# gntZ – 6-phosphogluconate dehydrogenase, NAD(+)-dependent, decarboxylating in Bacillus subtilis

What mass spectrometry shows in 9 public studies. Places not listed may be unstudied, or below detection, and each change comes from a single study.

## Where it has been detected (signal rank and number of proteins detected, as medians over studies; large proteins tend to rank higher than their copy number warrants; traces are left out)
- cultured cells: rank 410 of 1700 (6 studies, 160 to 770)
- spores and germinating cells: rank 510 of 1500 (1 study)
- spores: rank 600 of 1300 (1 study)
- pellicle biofilm: rank 820 of 2500 (1 study)

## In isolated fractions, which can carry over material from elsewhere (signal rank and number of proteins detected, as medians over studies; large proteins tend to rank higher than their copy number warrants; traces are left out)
- cultured cells, soluble fraction: rank 160 of 1700 (1 study)

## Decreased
- 3% ethanol (60 min) vs untreated, in rsbRA/rsbS stop-codon strain — Bacillus subtilis PY79 cells with stop codons in rsbRA and rsbS and deletion of other stressosome components — 1.5x (n=3)
- 60 min at 54 °C vs before heat shock, wild type — Bacillus subtilis cultures grown in LB medium at 37 °C — 1.8x (n=3)
- transition phase vs late exponential phase, wild type — Bacillus subtilis 168 cells grown in LB — 1.9x (n=4)
- transition phase vs late exponential phase, ymcA deletion — Bacillus subtilis 168 cells grown in LB — 1.7x (n=4)
- 20 h vs 8 h of biofilm growth — pellicle biofilm of Bacillus subtilis NCIB 3610 — 2.1x (n=3)
- 32 h vs 8 h of biofilm growth — pellicle biofilm of Bacillus subtilis NCIB 3610 — 2.3x (n=3)